# Proteome of wild-type Deinococcus radiodurans R1 after a 2 h cold hold (rows 1–325 of 1625)

Wild-type D. radiodurans R1 was grown to exponential phase and then held at 4 °C for two hours before harvest, mimicking the transport conditions used for irradiated samples. Soluble proteins were identified by label-free shotgun proteomics and quantified as normalized spectral abundance factors.

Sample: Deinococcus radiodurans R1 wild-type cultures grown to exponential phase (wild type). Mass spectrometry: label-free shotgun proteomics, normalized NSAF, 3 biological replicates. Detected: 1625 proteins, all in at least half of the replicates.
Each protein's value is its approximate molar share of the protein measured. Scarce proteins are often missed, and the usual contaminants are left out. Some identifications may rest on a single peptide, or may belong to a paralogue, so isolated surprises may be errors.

- Elongation factor Tu (tufA): 1.3%
- Nucleoside diphosphate kinase (ndk): 0.58%
- Chaperonin GroEL (groEL): 0.5%
- WGxxGxxG-CTERM domain-containing protein (DR_1067): 0.45%
- SLH family protein (DR_1124): 0.44%
- V-type ATP synthase, K subunit (DR_0696): 0.44%
- Elongation factor G (fusA): 0.44%
- Large ribosomal subunit protein uL1 (rplA): 0.43%
- V-type ATP synthase alpha chain (atpA): 0.42%
- Glyceraldehyde-3-phosphate dehydrogenase (DR_1343): 0.41%
- Coenzyme Q-binding protein COQ10 START domain-containing protein (DR_2377): 0.39%
- Uncharacterized protein (DR_1768): 0.38%
- Thiosulfate sulfurtransferase (DR_0217): 0.38%
- Catalase (katA): 0.37%
- Malate dehydrogenase (mdh): 0.37%
- Endoglucanase, putative (DR_0229): 0.36%
- Citrate synthase (gltA): 0.36%
- Small ribosomal subunit protein uS4 (rpsD): 0.35%
- Enolase (eno): 0.35%
- Acyl-CoA dehydrogenase, putative (DR_2361): 0.35%
- Large ribosomal subunit protein uL5 (rplE): 0.34%
- Small ribosomal subunit protein uS7 (rpsG): 0.34%
- Small ribosomal subunit protein uS8 (rpsH): 0.33%
- Peptidyl-prolyl cis-trans isomerase (DR_0237): 0.33%
- S-layer-like array-related protein (DR_1185): 0.33%
- Probable ABC transporter-binding protein DR_1571 (DR_1571): 0.32%
- Outer membrane protein beta-barrel domain-containing protein (DR_0972): 0.31%
- Chlorite dismutase (DR_1481): 0.31%
- Small ribosomal subunit protein uS5 (rpsE): 0.31%
- Transcription termination/antitermination protein NusG (nusG): 0.3%
- Cell division protein FtsZ (ftsZ): 0.3%
- Chaperone protein DnaK (dnaK): 0.3%
- Uncharacterized protein DR_A0282 (DR_A0282): 0.29%
- Large ribosomal subunit protein uL4 (rplD): 0.28%
- Branched-chain amino acid ABC transporter, periplasmic amino acid-binding protein (DR_1038): 0.28%
- NADH dehydrogenase II (DR_0950): 0.28%
- ABC transporter, periplasmic substrate-binding protein, putative (DR_1655): 0.27%
- Small ribosomal subunit protein uS2 (rpsB): 0.26%
- Immunogenic protein (DR_1649): 0.25%
- Small ribosomal subunit protein uS15 (rpsO): 0.25%
- Large ribosomal subunit protein bL21 (rplU): 0.24%
- Acetyl-CoA acetyltransferase (DR_1960): 0.23%
- Lipoprotein (DR_1654): 0.23%
- Hexagonally packed intermediate-layer surface protein (hpi): 0.23%
- Isocitrate dehydrogenase (DR_1540): 0.23%
- Acetyl-CoA acetyltransferase (DR_2480): 0.22%
- Branched-chain amino acid ABC transporter, periplasmic amino acid-binding protein, putative (DR_0788): 0.22%
- Probable transaldolase (tal): 0.22%
- Dihydrolipoyllysine-residue succinyltransferase component of 2-oxoglutarate dehydrogenase complex (DR_0083): 0.22%
- Membrane lipoprotein (DR_2070): 0.22%
- Ribosomal protein S1, putative (DR_1983): 0.22%
- Yellow-related protein (DR_1790): 0.22%
- Outer membrane protein SlpA (slpA): 0.22%
- DNA-directed RNA polymerase subunit beta (rpoB): 0.22%
- 1-pyrroline-5-carboxylate dehydrogenase (DR_0813): 0.22%
- Large ribosomal subunit protein uL6 (rplF): 0.21%
- Uncharacterized protein DR_1314 (DR_1314): 0.21%
- ABC transporter, ATP-binding protein, Ycf16 family (DR_2107): 0.21%
- Coenzyme Q-binding protein COQ10 START domain-containing protein (DR_A0006): 0.21%
- CHRD domain-containing protein (DR_0644): 0.21%
- Large ribosomal subunit protein bL17 (rplQ): 0.2%
- DNA protection during starvation protein 1 (dps1): 0.2%
- Small ribosomal subunit protein uS9 (rpsI): 0.2%
- Deoxyribose-phosphate aldolase (deoC): 0.2%
- Probable 3-hydroxyacyl-CoA dehydrogenase (DR_2477): 0.2%
- Small ribosomal subunit protein uS11 (rpsK): 0.2%
- Large ribosomal subunit protein uL3 (rplC): 0.2%
- Probable subtilase-type serine protease DR_A0283 (DR_A0283): 0.2%
- Large ribosomal subunit protein uL23 (rplW): 0.2%
- Osmotically inducible protein C (DR_1538): 0.19%
- Large ribosomal subunit protein bL25 (rplY): 0.19%
- Peptide ABC transporter, ATP-binding protein (DR_1568): 0.19%
- S-layer-like array-related protein (DR_0383): 0.19%
- YCII-related domain-containing protein (DR_1071): 0.19%
- Translation initiation factor IF-3 (infC): 0.19%
- V-type ATP synthase subunit C (atpC): 0.19%
- Site-determining protein (DR_0752): 0.19%
- Maltose ABC transporter, periplasmic maltose-binding protein (DR_0561): 0.19%
- Small ribosomal subunit protein bS16 (rpsP): 0.19%
- NAD(P)-binding domain-containing protein (DR_0011): 0.19%
- Tellurium resistance protein TerD (DR_2221): 0.18%
- Aconitate hydratase A (acn): 0.18%
- ATP-dependent Clp protease ATP-binding subunit ClpX (clpX): 0.18%
- Serine hydroxymethyltransferase (glyA): 0.18%
- Succinate dehydrogenase, iron-sulfur subunit (DR_0951): 0.18%
- Potassium channel, beta subunit, putative (DR_2317): 0.18%
- YbjN domain-containing protein (DR_1245): 0.18%
- Large ribosomal subunit protein uL14 (rplN): 0.18%
- 6-phosphogluconate dehydrogenase (DR_1595): 0.18%
- Single-stranded DNA-binding protein (ssb): 0.18%
- Large ribosomal subunit protein uL13 (rplM): 0.18%
- Uncharacterized protein (DR_2527): 0.18%
- Uncharacterized protein (DR_1483): 0.17%
- DUF4142 domain-containing protein (DR_1385): 0.17%
- Isocitrate dehydrogenase, putative (DR_1674): 0.17%
- Aspartate-semialdehyde dehydrogenase (asd): 0.17%
- Thioredoxin (DR_0944): 0.17%
- Large ribosomal subunit protein uL10 (rplJ): 0.17%
- Pyruvate kinase (DR_2635): 0.17%
- Amino acid ABC transporter, periplasmic amino acid-binding protein (DR_0564): 0.17%
- Flavin monoamine oxidase-related protein (DR_A0274): 0.17%
- Methionine--tRNA ligase (metG): 0.17%
- Polyphosphate kinase-2-related domain-containing protein (DR_0132): 0.17%
- Acetylornithine/acetyl-lysine aminotransferase (argD): 0.16%
- Lon protease (lon): 0.16%
- Lipoprotein (DR_1490): 0.16%
- Probable manganese-dependent inorganic pyrophosphatase (ppaC): 0.16%
- Fructose-bisphosphate aldolase (DR_1589): 0.16%
- AlgP-related protein (DR_1480): 0.16%
- Probable 2,3-bisphosphoglycerate-independent phosphoglycerate mutase (apgM): 0.16%
- Biopolymer transport protein, putative (DR_0456): 0.16%
- Uncharacterized protein (DR_0831): 0.16%
- Amino acid ABC transporter, periplasmic amino acid-binding protein (DR_2278): 0.16%
- Cytochrome complex iron-sulfur subunit, putative (DR_0435): 0.16%
- Lipoprotein (DR_1306): 0.16%
- Ketol-acid reductoisomerase (NADP(+)) (ilvC): 0.16%
- Probable ABC transporter-binding protein DR_1438 (DR_1438): 0.16%
- DNA-directed RNA polymerase subunit alpha (rpoA): 0.16%
- Signal recognition particle protein (ffh): 0.16%
- Aminopeptidase (DR_2188): 0.16%
- V-type ATP synthase beta chain (atpB): 0.15%
- Uncharacterized protein (DR_1422): 0.15%
- Small ribosomal subunit protein uS19 (rpsS): 0.15%
- DUF697 domain-containing protein (DR_2057): 0.15%
- 5'-methylthioadenosine/S-adenosylhomocysteine nucleosidase 2 (DR_1451): 0.15%
- Pyruvate dehydrogenase E1 component (DR_0257): 0.15%
- Porphobilinogen deaminase (hemC): 0.15%
- dTDP-glucose 4,6-dehydratase (DR_A0041): 0.15%
- ABC transporter, periplasmic substrate-binding protein, putative (DR_1277): 0.15%
- DNA-directed RNA polymerase subunit beta' (rpoC): 0.15%
- Fumarate hydratase class II (fumC): 0.15%
- Outer membrane protein beta-barrel domain-containing protein (DR_0116): 0.15%
- Succinate--CoA ligase [ADP-forming] subunit beta (sucC): 0.15%
- Uncharacterized protein (DR_2563): 0.15%
- Arginine--tRNA ligase (argS): 0.15%
- Iron ABC transporter, periplasmic substrate-binding protein (DR_B0125): 0.15%
- 5`-nucleotidase family protein (DR_0505): 0.15%
- Peptide ABC transporter, periplasmic peptide-binding protein, putative (DR_0363): 0.14%
- Transcriptional repressor, TetR family (DR_2396): 0.14%
- Alcohol dehydrogenase, zinc-containing (DR_A0005): 0.14%
- S-ribosylhomocysteine lyase (luxS): 0.14%
- Tellurium resistance protein TerD (DR_2225): 0.14%
- Protease I (DR_1199): 0.14%
- 3-hydroxybutyryl-CoA dehydratase (DR_1151): 0.14%
- Tellurium resistance protein TerB (TerB) putative (DR_2220): 0.14%
- Oxidoreductase, putative (DR_1890): 0.14%
- DUF2171 domain-containing protein (DR_1348): 0.14%
- Lipoprotein (DR_0285): 0.14%
- DUF4384 domain-containing protein (DR_1021): 0.14%
- Transketolase (DR_2256): 0.14%
- Cytidine deaminase (DR_2177): 0.14%
- Proline dehydrogenase (DR_0814): 0.14%
- Pilin, type IV, putative (DR_0548): 0.13%
- Adenylosuccinate synthetase (purA): 0.13%
- Uncharacterized protein (DR_2545): 0.13%
- DUF4139 domain-containing protein (DR_0969): 0.13%
- Translation initiation factor IF-2 (infB): 0.13%
- Enoyl-[acyl-carrier-protein] reductase (DR_1967): 0.13%
- Large ribosomal subunit protein uL22 (rplV): 0.13%
- Response regulator (DR_0743): 0.13%
- Bacterial Ig domain-containing protein (DR_2528): 0.13%
- Fe-S cluster assembly protein SufD (DR_2101): 0.13%
- Outer membrane protein (DR_0379): 0.13%
- Enoyl-CoA hydratase, putative (DR_0114): 0.13%
- Pit accessory protein (DR_0924): 0.13%
- Ferredoxin (DR_2075): 0.13%
- Aspartate--tRNA(Asp) ligase (aspS1): 0.13%
- Adenylosuccinate lyase (purB): 0.13%
- Uncharacterized protein (DR_2251): 0.13%
- Acyl-CoA dehydrogenase (DR_0922): 0.13%
- Purine-nucleoside phosphorylase (DR_2166): 0.13%
- NAD(P)H dehydrogenase (quinone) (DR_A0214): 0.13%
- Small ribosomal subunit protein uS10 (rpsJ): 0.13%
- Amino acid ABC transporter, periplasmic amino acid-binding protein (DR_2610): 0.13%
- 2-oxoglutarate dehydrogenase, E1 component (DR_0287): 0.13%
- Pyrroline-5-carboxylate reductase (proC): 0.13%
- GTPase Obg (obg): 0.13%
- Uncharacterized protein (DR_1748): 0.13%
- Orotate phosphoribosyltransferase (pyrE): 0.13%
- Inosine-5'-monophosphate dehydrogenase (DR_1878): 0.13%
- Peptide ABC transporter, ATP-binding protein (DR_1567): 0.13%
- GTPase Era (era): 0.13%
- Superoxide dismutase [Mn] (sodA): 0.12%
- Hit family protein (DR_1621): 0.12%
- Acetyl-CoA acetyltransferase (DR_A0053): 0.12%
- Protein DR_1172 (DR_1172): 0.12%
- SLH domain-containing protein (DR_0115): 0.12%
- GTP-binding elongation factor family protein TypA/BipA (DR_1198): 0.12%
- Cysteine--tRNA ligase (cysS): 0.12%
- Acetyl-CoA acetyltransferase (DR_1428): 0.12%
- DNA-binding response regulator (DR_0432): 0.12%
- N5-carboxyaminoimidazole ribonucleotide mutase (purE): 0.12%
- Large ribosomal subunit protein uL2 (rplB): 0.12%
- Polyribonucleotide nucleotidyltransferase (pnp): 0.12%
- ABM domain-containing protein (DR_0446): 0.12%
- PrcB C-terminal domain-containing protein (DR_1623): 0.12%
- GTPase Der (der): 0.12%
- Signal recognition particle receptor FtsY (ftsY): 0.12%
- Uncharacterized protein (DR_1463): 0.12%
- Acyl carrier protein (acpP): 0.12%
- CoA-binding domain-containing protein (DR_0556): 0.12%
- Serine--tRNA ligase (serS): 0.12%
- Cysteine synthase (DR_0789): 0.12%
- Dihydrolipoyl dehydrogenase (DR_2370): 0.12%
- Small ribosomal subunit protein uS3 (rpsC): 0.12%
- Glycerol-3-phosphate dehydrogenase (DR_1019): 0.12%
- Protein translocase subunit SecA (secA): 0.12%
- Uncharacterized protein (DR_A0281): 0.12%
- Malate synthase (DR_A0277): 0.12%
- Iron ABC transporter, periplasmic substrate-binding protein, putative (DR_2588): 0.12%
- Carbon monoxide dehydrogenase (DR_2247): 0.12%
- Colicin D immunity protein domain-containing protein (DR_1832): 0.12%
- Oxidoreductase, short-chain dehydrogenase/reductase family (DR_1467): 0.12%
- Aspartate aminotransferase (DR_1579): 0.12%
- Oxidoreductase (DR_A0232): 0.12%
- Small ribosomal subunit protein uS14 (rpsN): 0.12%
- GMP synthase [glutamine-hydrolyzing] (guaA): 0.11%
- Ribose-phosphate pyrophosphokinase (prs): 0.11%
- Small ribosomal subunit protein uS13 (rpsM): 0.11%
- Catalase (DR_A0259): 0.11%
- Protein RecA (recA): 0.11%
- Ribose-5-phosphate isomerase A (rpiA): 0.11%
- Acetoacetate decarboxylase (DR_0152): 0.11%
- Acetyltransferase component of pyruvate dehydrogenase complex (DR_0256): 0.11%
- Mannose-1-phosphate guanylyltransferase (DR_A0032): 0.11%
- Transcriptional regulator (DR_1423): 0.11%
- Phosphatidylserine decarboxylase (DR_1574): 0.11%
- Putative 4-hydroxy-4-methyl-2-oxoglutarate aldolase (DR_0859): 0.11%
- LuxA-related protein (DR_0611): 0.11%
- D-alanine--D-alanine ligase (ddl): 0.11%
- Maf-like protein DR_1206 (DR_1206): 0.11%
- Extracellular solute-binding protein, family 5 (DR_1955): 0.11%
- Phospho-2-dehydro-3-deoxyheptonate aldolase/chorismate mutase (DR_1001): 0.11%
- Pyrimidine-nucleoside phosphorylase (DR_0443): 0.11%
- Thioredoxin-like fold domain-containing protein (DR_0753): 0.11%
- ArgE/DapE/Acy1 family protein (DR_2025): 0.11%
- Ankyrin-related protein (DR_A0257): 0.11%
- RNA methyltransferase, TrmH family (DR_0748): 0.11%
- Acetate kinase (ackA): 0.11%
- NADPH quinone oxidoreductase, putative (DR_1061): 0.11%
- Cytochrome-related protein (DR_0429): 0.11%
- Enoyl-CoA hydratase, putative (DR_2510): 0.11%
- Elongation factor P (efp): 0.11%
- Pre-B cell enhancing factor-related protein (DR_0294): 0.11%
- Proline--tRNA ligase (proS): 0.11%
- Superoxide dismutase [Cu-Zn] (sodC): 0.11%
- Saccharopine dehydrogenase (DR_1252): 0.1%
- Uridylate kinase (pyrH): 0.1%
- Dihydroorotase (pyrC): 0.1%
- DinB-like domain-containing protein (DR_2302): 0.1%
- Large ribosomal subunit protein uL15 (rplO): 0.1%
- Zinc metallopeptidase (DR_2596): 0.1%
- Succinyl-CoA ligase (DR_1248): 0.1%
- Uncharacterized protein (DR_2373): 0.1%
- General stress protein 26, putative (DR_1146): 0.1%
- UDP-N-acetylmuramoyl-tripeptide--D-alanyl-D-alanine ligase (DR_0768): 0.1%
- Phosphoribosylformylglycinamidine cyclo-ligase (purM): 0.1%
- Glycine--tRNA ligase (glyQS): 0.1%
- Succinate dehydrogenase flavoprotein subunit (DR_0952): 0.1%
- Leucine--tRNA ligase (leuS): 0.1%
- DUF4177 domain-containing protein (DR_1682): 0.1%
- Oxidoreductase, FAD-binding (DR_2015): 0.1%
- Glutamyl-tRNA(Gln) amidotransferase subunit A (gatA): 0.1%
- Nudix hydrolase domain-containing protein (DR_0876): 0.1%
- Amino acid ABC transporter, ATP-binding protein (DR_1648): 0.1%
- PsbP C-terminal domain-containing protein (DR_2146): 0.1%
- Copper resistance protein, putative (DR_A0299): 0.1%
- Small ribosomal subunit protein bS6 (rpsF): 0.1%
- 3-oxoacyl-acyl carrier protein reductase (DR_1943): 0.099%
- Large ribosomal subunit protein bL20 (rplT): 0.099%
- DNA-binding response regulator (DR_2418): 0.098%
- Metalloprotease, putative (DR_0617): 0.098%
- Copper-binding protein MbnP-like domain-containing protein (DR_A0302): 0.098%
- Ribosome-binding ATPase YchF (ychF): 0.098%
- 4-hydroxy-3-methylbut-2-en-1-yl diphosphate synthase (flavodoxin) (ispG): 0.098%
- Magnesium protoporphyrin chelatase, putative (DR_2594): 0.098%
- PsbP C-terminal domain-containing protein (DR_1242): 0.097%
- Propionyl-CoA carboxylase, alpha subunit, putative (DR_1316): 0.097%
- Sulfate adenylyltransferase (sat): 0.097%
- Ferredoxin/ferredoxin--NADP reductase, putative (DR_0496): 0.097%
- PqqD family protein (DR_B0071): 0.097%
- VWFA domain-containing protein (DR_A0331): 0.096%
- Histidine ammonia-lyase (hutH): 0.096%
- DNA topoisomerase (ATP-hydrolyzing) (DR_0906): 0.096%
- Uncharacterized protein (DR_0864): 0.096%
- Extracellular nuclease, putative (DR_B0067): 0.096%
- Copper amine oxidase-like N-terminal domain-containing protein (DR_1699): 0.096%
- Lipoprotein (DR_0286): 0.096%
- Amino acid ABC transporter, periplasmic amino acid-binding protein (DR_2154): 0.096%
- Large ribosomal subunit protein bL19 (rplS): 0.095%
- Translation initiation factor IF-1 (infA): 0.095%
- 3-hydroxyisobutyrate dehydrogenase (DR_0499): 0.095%
- Large ribosomal subunit protein uL16 (rplP): 0.095%
- Small ribosomal subunit protein bS18 (rpsR): 0.094%
- DUF306 domain-containing protein (DR_1940): 0.094%
- Glycerol kinase (glpK): 0.094%
- Glycine cleavage system H protein (gcvH): 0.094%
- Uricase (DR_1160): 0.094%
- Phosphate-specific transport system accessory protein PhoU homolog (phoU): 0.094%
- Acetyl-CoA carboxylase, bitoin carboxyl carrier protein (DR_0118): 0.094%
- Dihydrolipoyl dehydrogenase (DR_2526): 0.094%
- Uncharacterized protein (DR_1744): 0.093%
- Arginase (DR_0651): 0.093%
- Alanine--tRNA ligase (alaS): 0.093%
- N-carbamyl-L-amino acid amidohydrolase (DR_1154): 0.093%
- Uncharacterized protein (DR_2298): 0.093%
- Ferredoxin-nitrite reductase (DR_A0013): 0.093%
- Glutamine--tRNA ligase (glnS): 0.093%
- HD-GYP domain-containing protein (DR_1565): 0.092%
- ATP-dependent zinc metalloprotease FtsH (ftsH): 0.092%
- Ribonuclease R (rnr): 0.092%
- Branched-chain amino acid ABC transporter, ATP-binding protein (DR_1035): 0.092%
- Hydrolase family protein (DR_1705): 0.091%
- Uracil phosphoribosyltransferase (upp): 0.091%
- PhoH-related protein (DR_1988): 0.091%
- Transcription regulator TrmB N-terminal domain-containing protein (DR_0005): 0.091%
- Carbonic anhydrase (DR_2238): 0.091%
- UDP-N-acetylmuramoylalanine--D-glutamate ligase (murD): 0.091%
- Large ribosomal subunit protein uL24 (rplX): 0.09%
- Transcription termination factor Rho (rho): 0.09%
- Extracellular solute-binding protein, family 5 (DR_1290): 0.09%
- DUF937 domain-containing protein (DR_2529): 0.09%
- Uncharacterized protein (DR_0650): 0.09%
- Branched-chain amino acid ABC transporter, periplasmic amino acid-binding protein (DR_2122): 0.09%
- Phage holin family protein (DR_0863): 0.089%

Elongation factor Tu leads the list, followed by nucleoside diphosphate kinase, GroEL, ribosomal proteins and V-type ATP synthase subunits, as expected for actively growing bacteria. Catalase and the S-layer-associated proteins DR_1124 and DR_1185 also rank highly.